Homo sapiens TRIM66 (Tripartite motif-containing protein 66)

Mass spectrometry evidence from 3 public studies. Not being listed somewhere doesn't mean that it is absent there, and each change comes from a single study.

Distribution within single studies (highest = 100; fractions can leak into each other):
• SUP-B15 cells 100, Jurkat cells 21, LC4-1 cells 17, MOLT-4 cells 16, down to Kasumi-2 cells 5

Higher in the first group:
• day 7 of neuronal induction vs undifferentiated iPSCs — human iPSC-derived cells carrying doxycycline-inducible NGN2, cultured feeder-free — quantified only in Day 7 neurons (n=3)
• day 14 of neuronal induction vs undifferentiated iPSCs — human iPSC-derived cells carrying doxycycline-inducible NGN2, cultured feeder-free — quantified only in Day 14 neurons (n=3)
• day 7 of neuronal differentiation vs undifferentiated iPSCs — human KOLF2.1J iPSCs differentiated into neurons in culture — 36× (n=5)
• day 14 of neuronal differentiation vs undifferentiated iPSCs — human KOLF2.1J iPSCs differentiated into neurons in culture — 8.2× (n=5)
• day 28 of neuronal differentiation vs undifferentiated iPSCs — human KOLF2.1J iPSCs differentiated into neurons in culture — 11× (n=5)